## V-type proton ATPase subunit D (ATP6V1D), Macaca mulatta

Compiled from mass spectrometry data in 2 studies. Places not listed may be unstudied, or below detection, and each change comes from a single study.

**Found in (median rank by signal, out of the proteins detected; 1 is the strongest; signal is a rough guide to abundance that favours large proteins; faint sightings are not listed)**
• frontal pole [no. 490 of 6000 (1 study)]
• supramarginal gyrus [no. 500 of 6200 (1 study)]
• hippocampus [no. 540 of 5800 (1 study)]
• kidney [no. 690 of 5900 (1 study)]
• superior temporal gyrus [no. 700 of 6000 (1 study)]
• hypothalamus [no. 860 of 6100 (1 study)]
• dorsolateral prefrontal cortex [no. 390 of 1100 (1 study)]
• entorhinal cortex [no. 530 of 1300 (1 study)]
• pituitary gland [no. 1300 of 7200 (1 study)]
• primary visual cortex [no. 640 of 1200 (1 study)]
• adrenal gland [no. 2200 of 7100 (1 study)]
• spleen [no. 3000 of 6400 (1 study)]
• pancreas [no. 3000 of 5300 (1 study)]
• ileocecum [no. 3100 of 5300 (1 study)]
• stomach [no. 3500 of 6600 (1 study)]
• skin of back [no. 3300 of 5300 (1 study)]
• duodenum [no. 3500 of 5900 (1 study)]
• lung [no. 3700 of 6200 (1 study)]
• fallopian tube [no. 3800 of 6400 (1 study)]
• cecum [no. 4100 of 6500 (1 study)]